Rabgap1l (RAB GTPase activating protein 1-like), Rattus norvegicus [A0A8I6G9C0]

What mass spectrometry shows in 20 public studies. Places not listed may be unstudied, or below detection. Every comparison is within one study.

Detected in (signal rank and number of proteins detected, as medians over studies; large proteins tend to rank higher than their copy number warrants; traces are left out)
- INS-1E cells — rank 2000 of 10000 (1 study)
- left atrium — rank 1700 of 5600 (1 study)
- right atrium — rank 1700 of 5700 (1 study)
- spermatocytes — rank 1700 of 4300 (1 study)
- spermatids — rank 1700 of 4200 (1 study)
- frontal cortex — rank 2400 of 5800 (2 studies, 2100 to 2700)
- testis — rank 2400 of 5600 (1 study)
- right ventricle — rank 2700 of 5300 (1 study)
- kidney — rank 3200 of 7300 (3 studies, 990 to 4300)
- left ventricle — rank 2800 of 5400 (1 study)
- medial amygdala — rank 2600 of 4500 (1 study)
- heart — rank 3600 of 6700 (1 study)
- brain — rank 3500 of 6100 (2 studies, 2100 to 4800)
- hippocampus — rank 4100 of 8500 (2 studies, 3900 to 4400)
- primitive heart tube — rank 3900 of 7100 (1 study)
- neurointermediate lobe of pituitary — rank 3900 of 7000 (1 study)
- spinal cord — rank 3900 of 6700 (2 studies, 3400 to 4300)
- lung — rank 4200 of 7600 (2 studies, 2700 to 5600)
- cardiomyocytes — rank 3700 of 5500 (1 study)
- glomerulus — rank 4200 of 6200 (1 study)

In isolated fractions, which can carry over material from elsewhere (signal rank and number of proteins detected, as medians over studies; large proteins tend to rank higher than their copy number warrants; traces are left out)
- INS-1E cells, cytoplasm — rank 1100 of 6800 (1 study)

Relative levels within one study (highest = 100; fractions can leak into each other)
- left atrium 100, right atrium 97, right ventricle 38, left ventricle 34
- fractions of INS-1E cells: cytoplasm 100, whole 43

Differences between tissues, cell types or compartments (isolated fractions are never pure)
- Rattus norvegicus INS-1E cells; cytoplasm vs total lysate: 1.8x higher (n=3)
- heart tissue of rats; left atrium vs left ventricle: 2.8x higher (n=3)
- heart tissue of rats; right atrium vs right ventricle: 2.4x higher (n=3)
- Rattus norvegicus; testis vs kidney: 1.8x higher (n=4)